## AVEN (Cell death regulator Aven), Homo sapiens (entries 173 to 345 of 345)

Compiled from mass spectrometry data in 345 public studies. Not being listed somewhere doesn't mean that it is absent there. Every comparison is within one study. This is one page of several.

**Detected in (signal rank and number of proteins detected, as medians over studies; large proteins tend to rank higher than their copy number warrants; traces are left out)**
- MDA-MB-231-LM2 cells; #3700 of 5600 (1 study)
- DLD-1 cells; #4700 of 9300 (2 studies, 4700 to 4800)
- SH-SY5Y cells; #4300 of 7500 (9 studies, middle half 3900 to 4900)
- HEK293T cells (Homo sapiens with Severe acute respiratory syndrome coronavirus 2); #3600 of 5200 (1 study)
- liver sinusoidal endothelial cells; #4100 of 6800 (1 study)
- Hs 578T cells; #3800 of 5800 (1 study)
- SW480 cells; #4500 of 8200 (4 studies, 690 to 4800)
- OCI-AML5 cells; #3800 of 5900 (1 study)
- pericytes; #4000 of 6500 (1 study)
- LS180 cells; #5200 of 11000 (1 study)
- MCF7 cells; #4600 of 8300 (4 studies, 3900 to 4800)
- skin organoid epidermis; #4200 of 7100 (1 study)
- SK-MEL-147 cells; #4500 of 8000 (1 study)
- BT-549 cells; #4300 of 7200 (2 studies, 4200 to 4400)
- SEM cells; #4600 of 8100 (1 study)
- iPSC-derived neuronal cells; #4400 of 7600 (1 study)
- SKM-1 cells; #3900 of 6000 (1 study)
- HEK293T cells; #4300 of 7300 (15 studies, middle half 3500 to 4800)
- MV4-11 cells; #4400 of 7400 (3 studies, 3600 to 4400)
- A549 cells (Homo sapiens with Influenza A virus); #4700 of 8600 (3 studies, 3600 to 4700)
- embryonic stem cells; #4600 of 8100 (4 studies, 3400 to 4800)
- LS174T cells; #4000 of 6000 (1 study)
- Huh7 cells; #5100 of 9800 (3 studies, 4600 to 5600)
- iPSC-derived macrophages; #4400 of 7200 (2 studies, 3100 to 5600)
- dermal microvascular endothelial cells; #4100 of 6500 (1 study)
- NCI-H292 cells; #4000 of 6000 (1 study)
- PLB-985 cells; #3900 of 5900 (1 study)
- fibroblasts (Homo sapiens with human cytomegalovirus); #4200 of 6600 (1 study)
- LX-2 cells; #4400 of 7300 (2 studies, 4200 to 4600)
- HMC3 cells; #4600 of 8100 (2 studies, 4200 to 5100)
- Flp-In 293 cells; #4500 of 7700 (1 study)
- HCT116 cells; #4500 of 7600 (10 studies, middle half 3800 to 4700)
- DU145 cells; #4000 of 6000 (1 study)
- SUM159PT cells; #4200 of 6400 (3 studies, 3700 to 4300)
- T-ALL cells; #4500 of 7500 (1 study)
- hepatic stellate cells; #4200 of 6400 (1 study)
- PL-21 cells; #3900 of 5700 (1 study)
- SaOS-2 cells; #4400 of 7000 (1 study)
- GAMG cells; #4500 of 7400 (1 study)
- SW620 cells; #4700 of 7900 (1 study)
- NCI-H1975 cells; #4700 of 7900 (1 study)
- Merkel cell carcinoma xenograft tumor (Homo sapiens with Mus musculus); #5400 of 11000 (1 study)
- HMy2.C1R cells; #4600 of 7700 (1 study)
- Panc-1 cells; #4400 of 6800 (4 studies, 3700 to 5100)
- H441 cells; #4700 of 7700 (2 studies, 4200 to 5100)
- OCI-Ly1 cells; #4700 of 7900 (1 study)
- Hep3B2.1-7 cells; #4300 of 6600 (1 study)
- BLM cells; #4700 of 7700 (1 study)
- choroid plexus organoids; #4200 of 6300 (1 study)
- SNU-423 cells; #4300 of 6600 (1 study)
- valve interstitial cells; #4600 of 7600 (1 study)
- Ramos cells; #4400 of 6600 (1 study)
- articular chondrocytes; #4600 of 7200 (1 study)
- LPS141 cells; #4400 of 6600 (1 study)
- TT cells; #4900 of 8100 (1 study)
- retinal pigment epithelium; #4600 of 7100 (1 study)
- cancer cell lines; #4400 of 6600 (1 study)
- IMR-90 cells; #4700 of 7500 (1 study)
- SK-MEL-2 cells; #4900 of 8000 (1 study)
- ARPE-19 cells; #5000 of 8300 (1 study)
- NCI-H2030 cells; #4900 of 7900 (1 study)
- peripheral blood mononuclear cells; #4500 of 6600 (1 study)
- iPSC-derived astrocytes; #4600 of 6900 (2 studies, 4500 to 4800)
- lung adenocarcinoma cells; #4700 of 7100 (2 studies, 3800 to 5700)
- BT-20 cells; #5100 of 8100 (1 study)
- BE(2)-C cells; #4900 of 7400 (1 study)
- breast tumor; #4600 of 6700 (1 study)
- A2780 cells; #5000 of 7600 (2 studies, 4800 to 5100)
- A431 cells; #5100 of 8000 (2 studies, 4700 to 5600)
- MD55A3 cells; #5100 of 7700 (1 study)
- iPSC-derived neurons; #5000 of 7500 (2 studies, 4400 to 5600)
- microglia; #5000 of 7200 (1 study)
- U2OS cells; #5300 of 8000 (4 studies, 4300 to 5900)
- HEK293 Flp-In cells; #5500 of 8400 (1 study)
- iPSC-derived neural cells; #5400 of 8300 (1 study)
- SK-MEL-28 cells; #6300 of 11000 (1 study)
- Mast97 cells; #5800 of 8700 (1 study)
- Flp-In T-REx 293 cells; #5600 of 8300 (1 study)
- SNU-C5 cells; #5500 of 8000 (1 study)
- SNU-C5 cells (Homo sapiens with Escherichia coli); #5900 of 9100 (1 study)
- HaCaT cells; #5900 of 9000 (2 studies, 5800 to 6100)
- MDA-MB-231 cells; #6000 of 9300 (3 studies, 3500 to 6700)
- KCNR cells; #5900 of 8700 (1 study)
- MAST109 cells; #5900 of 8700 (1 study)
- D283 Med cells; #6200 of 9600 (1 study)
- ovarian tumor; #6200 of 8900 (1 study)

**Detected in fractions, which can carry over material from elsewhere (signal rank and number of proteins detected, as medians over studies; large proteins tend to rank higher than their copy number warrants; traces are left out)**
- HEK293 cells, exported nanoparticle-condensate complexes; #680 of 2500 (1 study)
- fibroblasts, cytosol; #1800 of 6100 (1 study)

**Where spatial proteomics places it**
- cytosol (UniProt gives endomembrane system); NCI-H1568 cells, NCI-H1975 cells, NCI-H2009 cells, SGBS preadipocytes
- cytosol, including cytoskeleton (UniProt gives endomembrane system); HCC827 cells, MCF7 cells, U251 cells
- nucleus (UniProt gives endomembrane system); U2OS cells, CFBE41o- cells

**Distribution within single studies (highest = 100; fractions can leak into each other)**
- haematopoietic and lymphoid cancer cell lines 100, stomach cancer cell lines 63, prostate cancer cell lines 63, large intestine cancer cell lines 59, down to biliary tract cancer cell lines 26
- CAL-51 cells 100, SUM149PT cells 87, MDA-MB-157 cells 77, BT-20 cells 76, down to HCC1143 cells 48
- NB4 cells 100, Mono-Mac-6 cells 79, U-937 cells 72, OCI-AML3 cells 69, down to UT-7 cells 14
- MHH-CALL-2 cells 100, CCRF-SB cells 92, KOPN-8 cells 89, Kasumi-2 cells 86, down to REH cells 28
- RPE1 cells 100, HEK293T cells 51, HCT116 cells 49, U2OS cells 43
- SNU-182 cells 100, PH5CH hepatocytes 81, Hep3B cells 75, HepG2 cells 72, down to HLF cells 42
- LPS141 cells 100, Jurkat cells 87, SK-MEL-147 cells 74, A431 cells 68, down to K562 cells 13
- Panc 10.05 cells 100, SW1990 cells 64, PANC-1 cells 63, HPAC cells 42, down to MIA PaCa-2 cells 19
- fractions of neural stem cells: cytosol 100, whole 96, nucleus 45

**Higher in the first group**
- human 22Rv1 prostate cancer cells | PeS-9 (4 µM, 48 h) vs DMSO vehicle | quantified only in PeS-9 48 h (n=3)
- human A1847 ovarian cancer cells | dBET6-resistant vs parental | quantified only in dBET6-resistant (n=4)
- primary B cells isolated from human peripheral blood and cultured | EBV infection (2 days) vs uninfected | 2× (n=3)
- primary B cells isolated from human peripheral blood and cultured | EBV infection (4 days) vs uninfected | 3× (n=3)
- primary B cells isolated from human peripheral blood and cultured | EBV infection (7 days) vs uninfected | 3.6× (n=3)
- primary B cells isolated from human peripheral blood and cultured | EBV infection (14 days) vs uninfected | 3.9× (n=3)
- primary B cells isolated from human peripheral blood and cultured | EBV infection (28 days) vs uninfected | 3.9× (n=3)
- human K029A melanoma cells | chronic BRAF-inhibitor resistant vs parental, both DMSO-treated | 1.8× (n=3)
- liver tissue from patients with hepatocellular carcinoma | hepatocellular carcinoma tumor vs adjacent non-tumor tissue | 1.6× (n=124)
- in vitro differentiated human SGBS adipocytes | 10 µM TBBPS vs DMSO (4 days) | 1.6× (n=4)
- in vitro differentiated human SGBS adipocytes | 10 µM TCBPS vs DMSO (4 days) | 1.5× (n=4)

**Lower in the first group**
- human 1BR3-hTERT immortalized fibroblasts | 6 Gy irradiation (48 h) vs untreated, in PBRM1 knockout cells | 1.6× (n=2)
- human 22Rv1 prostate cancer cells vs human RWPE-1 benign prostate epithelial cells | 22Rv1 prostate cancer cells vs benign RWPE-1 cells, both in MEM | 1.8× (n=3)
- BRAF-inhibitor-resistant human A375R melanoma cells selected with PLX4032 vs human A375 melanoma cells | BRAF-inhibitor-resistant A375R vs parental A375, both DMSO-treated | 2.1× (n=4)
- chromatin fraction of human BLaER1 cells | 24 h after induction vs uninduced, both DMSO vehicle | 5.3× (n=3)
- 10-week cortical organoids differentiated from human induced pluripotent stem cells vs human induced pluripotent stem cells (UCLiOO017-A-1 line) | cortical organoids (IDMA medium) vs undifferentiated iPSCs | quantified only in iPSC (n=3)
- human HEK293 cells | FLAG-UPF3A overexpression vs wild type | quantified only in wild type (n=4)
- human HEK293T cells | MG132 vs DMSO in complete medium | 1.8× (n=4)
- human HEK293T cells | MLN4924 vs DMSO in complete medium | 1.6× (n=4)
- human HEK293T cells | MG132 vs DMSO in cysteine-free medium | 2× (n=4)
- CD34-positive hematopoietic stem cells from mobilized peripheral blood of healthy donors, expanded in vitro | 14 days on 2D polystyrene vs day 0 | 2.3× (n=4)
- CD34-positive hematopoietic stem cells from mobilized peripheral blood of healthy donors, expanded in vitro | 14 days on 3D PDMS scaffolds vs day 0 | 2× (n=4)
- induced hepatocytes differentiated from human iPSCs in culture vs human induced pluripotent stem cells | induced hepatocytes vs iPSCs, both control | 1.7× (n=5)
- human hiPSC-derived Ngn2-induced neurons vs human hiPSCs | Ngn2-induced neurons (18 days) vs hiPSCs | 2× (n=2)
- H9 human embryonic stem cells differentiating into induced neurons by NGN2 induction | day 8 vs day 0 of neuronal differentiation | 1.4× (n=2)
- human iPSC-derived cells carrying doxycycline-inducible NGN2, cultured feeder-free | day 14 of neuronal induction vs undifferentiated iPSCs | 1.6× (n=3)
- human Ff-I01 iPSCs differentiated into hepatocyte-like cells in 2D culture | day 4 of differentiation vs day 0 iPSCs | 1.9× (n=2)
- human Ff-I01 iPSCs differentiated into hepatocyte-like cells in 2D culture | day 7 of differentiation vs day 0 iPSCs | 2.7× (n=3)
- human Ff-I01 iPSCs differentiated into hepatocyte-like cells in 2D culture | day 9 of differentiation vs day 0 iPSCs | 2.7× (n=3)
- human Ff-I01 iPSCs differentiated into hepatocyte-like cells in 2D culture | day 11 of differentiation vs day 0 iPSCs | 2.8× (n=3); this study has 3 more such comparisons
- human jejunal enteroids derived from adult stem cells | apical-out suspension culture vs Matrigel culture, both in differentiation medium for 6 days | quantified only in Matrigel enteroids (n=4)
- human LM3 hepatocellular carcinoma cells | MALAT1 knockdown vs negative control | quantified only in control (n=3)
- human MDA-MB-231 breast cancer cells | palbociclib (7 days) vs DMSO, in serum-containing medium | 1.5× (n=2)
- human MDA-MB-231 breast cancer cells | WEHI-092 (10 µM, 24 h) vs DMSO | 3.2× (n=5)
- human MDA-MB-231 breast cancer cells | WEHI-092 (6 h) vs DMSO | 2.2× (n=5)
- human MDA-MB-231 breast cancer cells | WEHI-092 (24 h) vs DMSO | 3.2× (n=5)
- human PaTu-8902 pancreatic cancer cells | 5 uM brequinar (24 h) vs DMSO | 1.4× (n=3)
- human ReNcell neural stem cells differentiated into neurons | day 8 vs day 0 of neuronal induction, 2D culture | 1.5× (n=2)
- human ReNcell neural stem cells differentiated into neurons | day 18 vs day 0 of neuronal induction, 2D culture | 1.4× (n=2)
- human ReNcell neural stem cells differentiated into neurons | day 3 vs day 0 of neuronal induction, 3D culture | 1.4× (n=2)
- human ReNcell neural stem cells differentiated into neurons | day 8 vs day 0 of neuronal induction, 3D culture | 1.9× (n=2)
- human ReNcell neural stem cells differentiated into neurons | day 18 vs day 0 of neuronal induction, 3D culture | 2.2× (n=2)
- human SEM B-cell acute lymphoblastic leukemia cells carrying an auxin-inducible degron on CTCF | CTCF degradation by IAA (48 h) vs untreated | 1.5× (n=3)
- in vitro differentiated human SGBS adipocytes | 10 µM TBBPA vs DMSO (8 days) | 1.9× (n=4)
- human SW1222 colorectal cancer cells | hypoxia vs normoxia, both at pH 7.4 | 1.8× (n=3)
- single-cell-derived spheroids of human SW620 colorectal cancer cells vs single-cell-derived spheroids of human SW480 colorectal cancer cells | SW620 (lymph node metastasis-derived) vs SW480 (primary tumour-derived) | 3.5× (n=11)

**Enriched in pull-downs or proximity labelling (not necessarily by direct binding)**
- streptavidin bead pull-downs from lysates of differentiated human KM571 muscle cells | LNA phosphorothioate SSO pull-down vs beads alone | quantified only in LNA SSO (n=3)
- streptavidin bead pull-downs from lysates of differentiated human KM571 muscle cells | tcDNA phosphorothioate SSO pull-down vs beads alone | quantified only in tcDNA SSO (n=3)
- streptavidin bead pull-downs from lysates of differentiated human KM571 muscle cells | tcDNA TSB-T3 pull-down vs beads alone | quantified only in tcDNA TSB-T3 (n=3)
- streptavidin pull-downs of biotinylated proteins from human Flp-In T-REx HEK293 cells | TurboID-TTC5 pull-down vs untagged cells, both DMSO | 2.7× (n=2)
- streptavidin pull-downs of biotinylated proteins from human HEK293 DPP9 knockout Flp-In T-REx cells | HA-miniTurboID-DPP9 S730A pull-down vs cells without bait, both with thapsigargin | quantified only in mTB-DPP9 S730A bait (n=2)
- streptavidin pull-downs of biotinylated proteins from human HEK293T cells expressing BirA fusions | BirA-SMN vs BirA alone | quantified only in BirA-SMN (n=3)
- streptavidin pull-downs of biotinylated proteins from human HEK293T cells | APEX2-HspB2 with equimolar HspB3 vs APEX2-NLS control | 3.1× (n=2)
- anti-FLAG pull-downs from human HEK293T cells expressing dCas9 and a CXCR4-targeting gRNA | MCP-HSF1-VIRF2 pull-down vs unfused MCP pull-down | 5.6× (n=4)
- anti-FLAG pull-downs from human HEK293T cells expressing dCas9 and a CXCR4-targeting gRNA | MCP-VIRF2-HSF1 pull-down vs unfused MCP pull-down | 5.8× (n=4)
- anti-FLAG pull-downs from human HEK293T cells expressing dCas9 and a CXCR4-targeting gRNA | MCP-MLLx3-HSF1 pull-down vs unfused MCP pull-down | 5.2× (n=4)
- anti-FLAG pull-downs from human HEK293T cells expressing dCas9 and a CXCR4-targeting gRNA | MCP-HSF1-BEL1 pull-down vs unfused MCP pull-down | 2.7× (n=4); this study has 4 more such comparisons
- streptavidin pull-downs of biotinylated proteins from human U87-MG cells expressing doxycycline-induced MX2 constructs with TurboID | MX2-TurboID fusion vs TurboID released from MX2 (T2A control), no interferon | 2.6× (n=4)
- streptavidin pull-downs of biotinylated proteins from human U87-MG cells expressing doxycycline-induced MX2 constructs with TurboID | MX2-TurboID fusion vs TurboID released from MX2 (T2A control), both infected with HSV-1 | 2.6× (n=4)

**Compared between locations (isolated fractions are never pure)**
- Homo sapiens CD4+ T cells | nucleus vs cytosol, resting cells | 2.7× lower (n=3)
- Homo sapiens CD4+ T cells | membrane/organelle fraction vs cytosol, resting cells | 2× lower (n=3)
- Homo sapiens | fibroblasts vs iPSCs | 1.4× higher (n=3)
- Homo sapiens | foreskin fibroblasts vs HS980 embryonic stem cells | 1.6× higher (n=3)
- Homo sapiens | immortalized HCMEC/D3 cells vs primary HBMVEC | 1.7× lower (n=3)
- human neural stem cells | nucleus vs whole cell input | 2× lower (n=4)
- human neural stem cells | nucleus vs cytosol | 2.2× lower (n=4)
- Homo sapiens | PC3 vs 22RV1 cells, both vehicle controls in full medium | 2.1× lower (n=2)

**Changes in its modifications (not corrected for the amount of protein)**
- S261 phosphorylation (Q9NQS1): human BL-2 Burkitt lymphoma cells | 30 min anti-IgM stimulation vs unstimulated, both with DMSO solvent | 2.8× higher (n=2)
- S261 phosphorylation (Q9NQS1): human NCI-H358 lung cancer cells | MRTX1257 (24 h) vs DMSO | 1.8× lower (n=4)
- S261 phosphorylation (Q9NQS1): human pluripotent stem cells differentiating into cerebral organoids | 4 days vs 0 min of differentiation | 1.4× lower (n=4)
- S261 phosphorylation (Q9NQS1): human SW-480 colorectal adenocarcinoma cells | LB-100 (4 µM, 12 h) vs untreated | 2.3× higher (n=4)
- S94 phosphorylation (Q9NQS1): human SW837 colorectal cancer cells | MRTX1257 (72 h) vs DMSO | 1.4× lower (n=4)
- T98 phosphorylation (Q9NQS1): human SW837 colorectal cancer cells | MRTX1257 (72 h) vs DMSO | 1.6× lower (n=4)